## Hordeum vulgare M0YTH4, Proline iminopeptidase

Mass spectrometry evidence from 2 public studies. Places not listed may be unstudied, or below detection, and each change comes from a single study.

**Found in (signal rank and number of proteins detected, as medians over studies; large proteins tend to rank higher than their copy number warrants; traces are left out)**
- shoot [rank 670 of 1800 (1 study)]
- root [rank 800 of 1900 (1 study)]
- root tip [rank 2600 of 3900 (1 study)]